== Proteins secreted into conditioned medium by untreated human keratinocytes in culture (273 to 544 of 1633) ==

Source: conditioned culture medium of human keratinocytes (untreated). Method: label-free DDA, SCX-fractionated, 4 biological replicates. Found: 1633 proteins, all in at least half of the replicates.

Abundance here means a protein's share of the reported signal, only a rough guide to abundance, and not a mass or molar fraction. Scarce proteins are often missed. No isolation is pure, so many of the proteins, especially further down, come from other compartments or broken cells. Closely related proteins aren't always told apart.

Gene name,Protein name,Abundance (ppm),Usual location
MANBA,Beta-mannosidase,280,lysosome
LTBP2,Latent-transforming growth factor beta-binding protein 2,280,secreted and extracellular space
TNC,Tenascin,280,secreted and extracellular space
CA2,Carbonic anhydrase 2,270,cytoplasm and cell membrane
GOT1,"Aspartate aminotransferase, cytoplasmic",270,cytoplasm
PLOD3,Multifunctional procollagen lysine hydroxylase and glycosyltransferase LH3,270,rough endoplasmic reticulum and endoplasmic reticulum
SOD1,Superoxide dismutase [Cu-Zn],270,cytoplasm and nucleus
FKBP4,Peptidyl-prolyl cis-trans isomerase FKBP4,260,cytoplasm and cytosol
RPS27A/UBA52/UBB/…,Ubiquitin-ribosomal protein eS31 fusion protein,260,cytoplasm and nucleus
SRPX,Sushi repeat-containing protein SRPX,260,cell surface
HSPH1,Heat shock protein 105 kDa,260,cytoplasm
TPM2,Tropomyosin beta chain,260,cytoplasm and cytoskeleton
ALCAM,CD166 antigen,260,cell membrane and cell projection
ADAM9,Disintegrin and metalloproteinase domain-containing protein 9,260,cell membrane and secreted
ADAM10,Disintegrin and metalloproteinase domain-containing protein 10,260,cell membrane and Golgi
ALDOC,Fructose-bisphosphate aldolase C,260,
PYGB,"Glycogen phosphorylase, brain form",260,
CNDP2,Cytosolic non-specific dipeptidase,260,cytoplasm
MFAP2,Microfibrillar-associated protein 2,250,secreted and extracellular space
MAN2A1,Alpha-mannosidase 2,250,Golgi
SERPING1,Plasma protease C1 inhibitor,250,secreted
IGFBP2,Insulin-like growth factor-binding protein 2,250,secreted
DSTN,Destrin,250,
CAPG,Macrophage-capping protein,250,nucleus and cytoplasm
IGFL3,Insulin growth factor-like family member 3,240,secreted
HMGB1/HMGB1P1,High mobility group protein B1,240,nucleus and chromosome
PDCD6IP,Programmed cell death 6-interacting protein,240,cytoplasm and cytosol
AMIGO2,Amphoterin-induced protein 2,240,cell membrane and nucleus
EFNA1,Ephrin-A1,240,cell membrane and secreted
SIRPA/SIRPB1,Tyrosine-protein phosphatase non-receptor type substrate 1,240,membrane
PSG4,Pregnancy-specific beta-1-glycoprotein 4,240,secreted
DPP3,Dipeptidyl peptidase 3,240,cytoplasm and cytosol
CAST,Calpastatin,240,
PRDX6,Peroxiredoxin-6,230,cytoplasm and lysosome
AHNAK2,Protein AHNAK2,230,nucleus
FH,"Fumarate hydratase, mitochondrial",230,mitochondrion and cytoplasm
PSMB7,Proteasome subunit beta type-7,220,cytoplasm and nucleus
SLC3A2,Amino acid transporter heavy chain SLC3A2,220,apical cell membrane and cell membrane
APEH,Acylamino-acid-releasing enzyme,220,cytoplasm
FBLN1,Fibulin-1,220,secreted and extracellular space
B4GALT1,"Beta-1,4-galactosyltransferase 1",220,Golgi and cell membrane
STC2,Stanniocalcin-2,220,secreted
IGF2R,Cation-independent mannose-6-phosphate receptor,210,Golgi and endosome membrane
PAM,Peptidyl-glycine alpha-amidating monooxygenase,210,cytoplasmic vesicle and secretory vesicle membrane
EFNB2,Ephrin-B2,210,cell membrane and cell junction
AXL,Tyrosine-protein kinase receptor UFO,210,cell membrane
F11R,Junctional adhesion molecule A,210,cell junction and tight junction
CDH13,Cadherin-13,210,cell membrane and cytoplasm
CCT5,T-complex protein 1 subunit epsilon,210,cytoplasm and cytoskeleton
IDH1,Isocitrate dehydrogenase [NADP] cytoplasmic,210,cytoplasm and cytosol
EXT2,Exostosin-2,200,Golgi and endoplasmic reticulum
YWHAH,14-3-3 protein eta,200,
CLTB,Clathrin light chain B,200,cytoplasmic vesicle membrane and membrane
CAND1,Cullin-associated NEDD8-dissociated protein 1,200,cytoplasm and nucleus
FAM3C,Protein FAM3C,200,secreted and cytoplasmic vesicle
ERO1A,ERO1-like protein alpha,200,endoplasmic reticulum and Golgi
LASP1,LIM and SH3 domain protein 1,200,cytoplasm and cell cortex
SERPINB1,Leukocyte elastase inhibitor,200,secreted and cytoplasm
RPS12,Small ribosomal subunit protein eS12,200,cytoplasm and nucleus
HNRNPK,Heterogeneous nuclear ribonucleoprotein K,200,cytoplasm and nucleus
SERPINB3,Serpin B3,200,cytoplasm
ARPC1B,Actin-related protein 2/3 complex subunit 1B,200,cytoplasm and cytoskeleton
VEGFC,Vascular endothelial growth factor C,200,secreted
KLK7,Kallikrein-7,200,secreted
S100A8,Protein S100-A8,200,secreted and cytoplasm
HEXA,Beta-hexosaminidase subunit alpha,200,lysosome
TBCA,Tubulin-specific chaperone A,200,cytoplasm and cytoskeleton
DSC2,Desmocollin-2,200,cell membrane and cell junction
BASP1,Brain acid soluble protein 1,200,cell membrane and cell projection
TCP1,T-complex protein 1 subunit alpha,200,cytoplasm and cytosol
PVR,Poliovirus receptor,200,cell membrane and secreted
DLL1,Delta-like protein 1,190,apical cell membrane and cell junction
DYNC1H1,Cytoplasmic dynein 1 heavy chain 1,190,cytoplasm and cytoskeleton
PPA1,Inorganic pyrophosphatase,190,cytoplasm
CAPZA1,F-actin-capping protein subunit alpha-1,190,cytoplasm and cytoskeleton
DLD,"Dihydrolipoyl dehydrogenase, mitochondrial",190,mitochondrion and nucleus
PCBP1,Poly(rC)-binding protein 1,190,nucleus and cytoplasm
PSMB6,Proteasome subunit beta type-6,190,cytoplasm and nucleus
RACK1,Small ribosomal subunit protein RACK1,190,cell membrane and cytoplasm
DDB1,DNA damage-binding protein 1,190,cytoplasm and nucleus
CCT2,T-complex protein 1 subunit beta,180,cytoplasm
PSMB4,Proteasome subunit beta type-4,180,cytoplasm and nucleus
H2AC14/H2AC12/H2AJ/…,Histone H2A type 1-J,180,nucleus and chromosome
SPINK5,Serine protease inhibitor Kazal-type 5,180,secreted
CCT3,T-complex protein 1 subunit gamma,180,cytoplasm
FAT1,Protocadherin Fat 1,180,cell membrane and nucleus
MT2A/MT1G/MT1M,Metallothionein-2,180,
TFRC,Transferrin receptor protein 1,180,cell membrane and melanosome
CCT4,T-complex protein 1 subunit delta,180,cytoplasm and melanosome
EIF3L,Eukaryotic translation initiation factor 3 subunit L,180,cytoplasm
ACAT2,"Acetyl-CoA acetyltransferase, cytosolic",180,cytoplasm and cytosol
DDX39B/DDX39A,Spliceosome RNA helicase DDX39B,180,nucleus and cytoplasm
TLN1,Talin-1,180,cell projection and ruffle membrane
ANP32A,Acidic leucine-rich nuclear phosphoprotein 32 family member A,170,nucleus and cytoplasm
ST13/ST13P5/ST13P4,Hsc70-interacting protein,170,cytoplasm
IGFBP6,Insulin-like growth factor-binding protein 6,170,secreted
H3C15/H3-4/H3C1/…,Histone H3.2,170,nucleus and chromosome
SYNCRIP,Heterogeneous nuclear ribonucleoprotein Q,170,cytoplasm and microsome
MRC2,C-type mannose receptor 2,170,membrane
MANF,Mesencephalic astrocyte-derived neurotrophic factor,170,secreted and endoplasmic reticulum
ANXA8L1,Annexin A8-like protein 1,170,
NME1,Nucleoside diphosphate kinase A,170,cytoplasm and nucleus
S100A2,Protein S100-A2,170,
C1QBP,"Complement component 1 Q subcomponent-binding protein, mitochondrial",170,mitochondrion and nucleus
PSMA2,Proteasome subunit alpha type-2,170,cytoplasm and nucleus
RAN,GTP-binding nuclear protein Ran,170,nucleus and cytoplasm
CCT6A,T-complex protein 1 subunit zeta,170,cytoplasm
GARS1,Glycine--tRNA ligase,170,cytoplasm and cell projection
PGM1,Phosphoglucomutase-1,170,cytoplasm
RDX,Radixin,160,cell membrane and cytoplasm
LGALS1,Galectin-1,160,secreted and extracellular space
IPO5,Importin-5,160,cytoplasm and nucleus
PTGFRN,Prostaglandin F2 receptor negative regulator,160,endoplasmic reticulum and Golgi
LAP3,Cytosol aminopeptidase,160,cytoplasm
DSC1,Desmocollin-1,160,cell membrane and cell junction
GLUD1/GLUD2,"Glutamate dehydrogenase 1, mitochondrial",160,mitochondrion and endoplasmic reticulum
PI3,Elafin,160,secreted
CTTN,Src substrate cortactin,160,cytoplasm and cytoskeleton
ERP29,Endoplasmic reticulum resident protein 29,160,endoplasmic reticulum and melanosome
PTHLH,Parathyroid hormone-related protein,160,secreted and cytoplasm
CXCL1,Growth-regulated alpha protein,160,secreted
LYPD3,Ly6/PLAUR domain-containing protein 3,160,cell membrane
ILF3,Interleukin enhancer-binding factor 3,160,nucleus and nucleolus
AKR1A1,Aldo-keto reductase family 1 member A1,160,cytoplasm and cytosol
EEF1B2,Elongation factor 1-beta,150,
ATP5F1B,"ATP synthase F(1) complex subunit beta, mitochondrial",150,mitochondrion
RNPEP,Aminopeptidase B,150,secreted
CCT7,T-complex protein 1 subunit eta,150,cytoplasm
SERPINH1,Serpin H1,150,endoplasmic reticulum
RPLP0/RPLP0P6,Large ribosomal subunit protein uL10,150,nucleus and cytoplasm
KRT17,"Keratin, type I cytoskeletal 17",150,cytoplasm
TXNRD1,"Thioredoxin reductase 1, cytoplasmic",150,cytoplasm and nucleus
SND1,Staphylococcal nuclease domain-containing protein 1,150,cytoplasm and nucleus
ACTR2,Actin-related protein 2,150,cytoplasm and cytoskeleton
PROCR,Endothelial protein C receptor,150,membrane
TP53I3,Quinone oxidoreductase PIG3,150,
HARS1,"Histidine--tRNA ligase, cytoplasmic",150,cytoplasm
PSMD2,26S proteasome non-ATPase regulatory subunit 2,150,
RAD23B,UV excision repair protein RAD23 homolog B,150,nucleus and cytoplasm
APEX1,DNA repair nuclease/redox regulator APEX1,150,nucleus and nucleolus
GLOD4,Glyoxalase domain-containing protein 4,150,mitochondrion
UBE2L3/UBE2L5,Ubiquitin-conjugating enzyme E2 L3,150,nucleus and cytoplasm
COL5A1,Collagen alpha-1(V) chain,150,secreted and extracellular space
PSMB2,Proteasome subunit beta type-2,150,cytoplasm and nucleus
SUMO2/SUMO4,Small ubiquitin-related modifier 2,150,nucleus and pml body
TENM2,Teneurin-2,140,cell membrane and presynaptic cell membrane
FLRT3,Leucine-rich repeat transmembrane protein FLRT3,140,cell membrane and presynaptic cell membrane
PABPC1,Polyadenylate-binding protein 1,140,cytoplasm and stress granule
SOD2,"Superoxide dismutase [Mn], mitochondrial",140,mitochondrion
MYDGF,Myeloid-derived growth factor,140,secreted and endoplasmic reticulum
MAN1A1,"Mannosyl-oligosaccharide 1,2-alpha-mannosidase IA",140,Golgi
GALNT6,Polypeptide N-acetylgalactosaminyltransferase 6,140,Golgi
PREP,Prolyl endopeptidase,140,cytoplasm
COL18A1,Collagen alpha-1(XVIII) chain,140,secreted and extracellular space
NAMPT,Nicotinamide phosphoribosyltransferase,140,nucleus and cytoplasm
FHL2,Four and a half LIM domains protein 2,140,cytoplasm and nucleus
PCMT1,Protein-L-isoaspartate(D-aspartate) O-methyltransferase,140,cytoplasm and cytosol
PCDH7,Protocadherin-7,140,cell membrane
ZYX,Zyxin,130,cytoplasm and cytoskeleton
PRMT1,Protein arginine N-methyltransferase 1,130,nucleus and nucleoplasm
PAFAH1B1,Platelet-activating factor acetylhydrolase IB subunit beta,130,cytoplasm and cytoskeleton
TES,Testin,130,cytoplasm and cell junction
CALML3,Calmodulin-like protein 3,130,
PSMA5,Proteasome subunit alpha type-5,130,cytoplasm and nucleus
MXRA5,Matrix-remodeling-associated protein 5,130,secreted
PLOD2,"Procollagen-lysine,2-oxoglutarate 5-dioxygenase 2",130,rough endoplasmic reticulum membrane
C1R,Complement C1r subcomponent,130,secreted and cell surface
CSTB,Cystatin-B,130,cytoplasm and nucleus
CLIC4,Chloride intracellular channel protein 4,130,cytoplasm and cytoskeleton
ANXA6,Annexin A6,130,cytoplasm and melanosome
NUDC,Nuclear migration protein nudC,130,cytoplasm and cytoskeleton
UGGT1,UDP-glucose:glycoprotein glucosyltransferase 1,130,endoplasmic reticulum
PSMB3,Proteasome subunit beta type-3,130,cytoplasm and nucleus
CANT1,Soluble calcium-activated nucleotidase 1,130,endoplasmic reticulum and Golgi
PRDX4,Peroxiredoxin-4,130,cytoplasm and endoplasmic reticulum
IDI1,Isopentenyl-diphosphate Delta-isomerase 1,120,peroxisome
KTN1,Kinectin,120,endoplasmic reticulum
EGFR,Epidermal growth factor receptor,120,cell membrane and endoplasmic reticulum
WARS1,"Tryptophan--tRNA ligase, cytoplasmic",120,cytoplasm
ROBO1,Roundabout homolog 1,120,cell membrane and cell projection
LMAN2,Vesicular integral-membrane protein VIP36,120,endoplasmic reticulum and Golgi
CDV3,Protein CDV3 homolog,120,cytoplasm
USP14,Ubiquitin carboxyl-terminal hydrolase 14,120,cytoplasm and cell membrane
TMEM132A,Transmembrane protein 132A,120,Golgi and endoplasmic reticulum
ARPC4,Actin-related protein 2/3 complex subunit 4,120,cytoplasm and cytoskeleton
EIF3B,Eukaryotic translation initiation factor 3 subunit B,120,cytoplasm and stress granule
BTD,Biotinidase,120,secreted and extracellular space
CFB,Complement factor B,120,secreted and cell surface
HK1,Hexokinase-1,120,mitochondrion and cytoplasm
ARPC3,Actin-related protein 2/3 complex subunit 3,120,cytoplasm and cytoskeleton
GSS,Glutathione synthetase,120,
COL4A2,Collagen alpha-2(IV) chain,120,secreted and extracellular space
LCN2,Neutrophil gelatinase-associated lipocalin,120,secreted and cytoplasmic granule lumen
HNRNPD,Heterogeneous nuclear ribonucleoprotein D0,120,nucleus and cytoplasm
SULF2,Extracellular sulfatase Sulf-2,120,endoplasmic reticulum and Golgi
GART,Trifunctional purine biosynthetic protein adenosine-3,120,
SERBP1,SERPINE1 mRNA-binding protein 1,120,cytoplasm and nucleus
XYLT1,Xylosyltransferase 1,120,Golgi and secreted
LRRFIP1,Leucine-rich repeat flightless-interacting protein 1,120,nucleus and cytoplasm
EIF6,Eukaryotic translation initiation factor 6,110,cytoplasm and nucleus
PTPRZ1,Receptor-type tyrosine-protein phosphatase zeta,110,cell membrane and secreted
MTAP,S-methyl-5'-thioadenosine phosphorylase,110,cytoplasm and nucleus
SUB1,Activated RNA polymerase II transcriptional coactivator p15,110,nucleus
MACF1,"Microtubule-actin cross-linking factor 1, isoforms 1/2/3/4/5",110,cytoplasm and cytoskeleton
G6PD,Glucose-6-phosphate 1-dehydrogenase,110,cytoplasm and cytosol
SERPINB6,Serpin B6,110,cytoplasm
EIF3A,Eukaryotic translation initiation factor 3 subunit A,110,cytoplasm
SH3BGRL3,SH3 domain-binding glutamic acid-rich-like protein 3,110,cytoplasm and cytosol
AKR1B1,Aldo-keto reductase family 1 member B1,110,cytoplasm
AK2,"Adenylate kinase 2, mitochondrial",110,mitochondrion
EXT1,Exostosin-1,110,Golgi and endoplasmic reticulum
PRDX5,"Peroxiredoxin-5, mitochondrial",110,mitochondrion and cytoplasm
RPL12,Large ribosomal subunit protein uL11,110,cytoplasm
PSME1,Proteasome activator complex subunit 1,110,
PGM2,Phosphopentomutase,110,cytoplasm and cytosol
RPS3,Small ribosomal subunit protein uS3,110,cytoplasm and nucleus
ARPC5,Actin-related protein 2/3 complex subunit 5,110,cytoplasm and cytoskeleton
CYCS,Cytochrome c,110,mitochondrion
EEF1D,Elongation factor 1-delta,110,nucleus
ATF6B,Cyclic AMP-dependent transcription factor ATF-6 beta,110,endoplasmic reticulum and nucleus
LTBP4,Latent-transforming growth factor beta-binding protein 4,110,secreted and extracellular space
PTGES3,Prostaglandin E synthase 3,110,cytoplasm
GOLM1,Golgi membrane protein 1,110,Golgi
PRNP,Major prion protein,110,cell membrane and Golgi
CAPN1,Calpain-1 catalytic subunit,110,cytoplasm and cell membrane
SEPTIN2,Septin-2,110,cytoplasm and cytoskeleton
YBX1,Y-box-binding protein 1,100,cytoplasm and nucleus
FUBP1,Far upstream element-binding protein 1,100,nucleus
PTPN12,Tyrosine-protein phosphatase non-receptor type 12,100,cytoplasm and cell junction
EIF2S3/EIF2S3B,Eukaryotic translation initiation factor 2 subunit 3,100,cytoplasm and cytosol
NDRG1,Protein NDRG1,100,cytoplasm and cytosol
MAPRE1,Microtubule-associated protein RP/EB family member 1,100,cytoplasm and cytoskeleton
ERP44,Endoplasmic reticulum resident protein 44,100,endoplasmic reticulum
HMGCS1,"Hydroxymethylglutaryl-CoA synthase, cytoplasmic",100,cytoplasm
PDLIM5,PDZ and LIM domain protein 5,100,postsynaptic density and presynapse
MMP14,Matrix metalloproteinase-14,100,cell membrane and melanosome
CTSL,Procathepsin L,100,lysosome and apical cell membrane
VPS26A,Vacuolar protein sorting-associated protein 26A,99,cytoplasm and endosome membrane
CDC37,Hsp90 co-chaperone Cdc37,99,cytoplasm
HRNR,Hornerin,99,cytoplasmic granule
CBR1,Carbonyl reductase [NADPH] 1,99,cytoplasm
TUBB,Tubulin beta chain,99,cytoplasm and cytoskeleton
UBE2V1,Ubiquitin-conjugating enzyme E2 variant 1,98,nucleus
TUBA4A,Tubulin alpha-4A chain,98,cytoplasm and cytoskeleton
AARS1,"Alanine--tRNA ligase, cytoplasmic",98,cytoplasm and nucleus
LMNB2,Lamin-B2,98,nucleus
ERAP1,Endoplasmic reticulum aminopeptidase 1,98,endoplasmic reticulum
PCNA,Proliferating cell nuclear antigen,97,nucleus
GLRX3,Glutaredoxin-3,96,cytoplasm and cytosol
FKBP3,Peptidyl-prolyl cis-trans isomerase FKBP3,96,nucleus
XRCC6,X-ray repair cross-complementing protein 6,96,nucleus and chromosome
JUP,Junction plakoglobin,96,cell junction and adherens junction
GDI1,Rab GDP dissociation inhibitor alpha,95,cytoplasm and Golgi
CMPK1,UMP-CMP kinase,95,nucleus and cytoplasm
PHPT1,14 kDa phosphohistidine phosphatase,95,cytoplasm
MAT2A,S-adenosylmethionine synthase isoform type-2,95,
LGMN,Legumain,94,lysosome
ANP32B,Acidic leucine-rich nuclear phosphoprotein 32 family member B,94,nucleus and cytoplasm
NARS1,"Asparagine--tRNA ligase, cytoplasmic",93,cytoplasm
EEA1,Early endosome antigen 1,93,cytoplasm and early endosome membrane
SEPTIN11,Septin-11,93,cytoplasm and cytoskeleton
ME1,NADP-dependent malic enzyme,93,cytoplasm
DSG3,Desmoglein-3,93,cell membrane and cell junction
CD59,CD59 glycoprotein,93,cell membrane and secreted
GALNT18,Polypeptide N-acetylgalactosaminyltransferase 18,92,Golgi
EFHD2,EF-hand domain-containing protein D2,92,membrane raft
STRAP,Serine-threonine kinase receptor-associated protein,92,cytoplasm and nucleus
FTH1,Ferritin heavy chain,91,cytoplasm and lysosome
PPP2R1A,Serine/threonine-protein phosphatase 2A 65 kDa regulatory subunit A alpha isoform,91,cytoplasm and nucleus
CNN2,Calponin-2,91,
PPP1CA,Serine/threonine-protein phosphatase PP1-alpha catalytic subunit,90,cytoplasm and nucleus
IGFBP4,Insulin-like growth factor-binding protein 4,90,secreted